Title: Metabolites in Mlkl knockout mouse bone marrow-derived macrophages, PBS-treated

These macrophages were grown from the bone marrow of Mlkl knockout mice, which lack MLKL, the effector that permeabilizes membranes during necroptosis. Cells were differentiated with M-CSF for seven days and exposed to PBS for 24 hours as the unstimulated condition. A targeted panel of amino acids, organic acids and cholesterol was measured by GC-MS after derivatization.

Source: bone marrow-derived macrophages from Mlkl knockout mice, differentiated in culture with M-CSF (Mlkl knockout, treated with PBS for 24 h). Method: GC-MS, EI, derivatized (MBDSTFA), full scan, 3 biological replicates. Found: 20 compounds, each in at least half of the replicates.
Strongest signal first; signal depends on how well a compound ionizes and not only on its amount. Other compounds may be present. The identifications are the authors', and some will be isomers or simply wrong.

  Cholesterol
  Glutamic acid
  Aspartic acid
  Lactic acid
  Alanine
  Glycine
  Leucine
  Tyrosine
  Proline
  Isoleucine
  Pyruvic acid
  Citric acid
  Valine
  Lysine
  Malic acid
  Fumaric acid
  Succinic acid
  Methionine
  2-Oxoglutaric acid
  Glutamine

The ranking resembles that of wild-type macrophages: cholesterol leads, then glutamate, aspartate and lactate. TCA-cycle intermediates such as fumarate and succinate sit near the bottom.